== Shd, SH2 domain-containing adapter protein D, Mus musculus ==

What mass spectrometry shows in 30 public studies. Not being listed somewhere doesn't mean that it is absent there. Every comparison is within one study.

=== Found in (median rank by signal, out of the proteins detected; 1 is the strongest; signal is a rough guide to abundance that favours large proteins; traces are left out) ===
- hypothalamus  no. 3000 of 7100 (3 studies, 200 to 3700)
- thalamus  no. 3800 of 8800 (1 study)
- cerebellum  no. 3800 of 6900 (3 studies, 2700 to 4700)
- brain  no. 4000 of 7100 (12 studies, middle half 2800 to 4600)
- nucleus accumbens  no. 3700 of 5400 (1 study)
- prefrontal cortex  no. 4200 of 6400 (1 study)
- striatum  no. 4800 of 8300 (2 studies, 4200 to 5400)
- cerebral cortex  no. 4500 of 7200 (3 studies, 3900 to 4700)
- cortical neurons  no. 5500 of 8600 (1 study)

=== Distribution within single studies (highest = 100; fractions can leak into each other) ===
- dorsal spinal cord 100

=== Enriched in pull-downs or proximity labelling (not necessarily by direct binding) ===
- APEX2-CDK3 proximity labeling vs control AAV [biotin-phenol proximity-labeled streptavidin pull-downs from AAV-infected primary mouse cortical neurons]: quantified only in APEX2-CDK3 (n=3)
- Anxa1-Cre APEX2 pull-down vs Cre-negative control, Lrrk2 G2019S vehicle [streptavidin pull-downs of APEX2-biotinylated proteins from the striatum of adult mice with Anxa1-Cre-targeted dopamine axons]: quantified only in G2019S vehicle (n=3)

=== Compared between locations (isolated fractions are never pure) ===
- dorsal spinal cord vs dorsal root ganglia [Mus musculus]: quantified only in Spinal cord (n=6)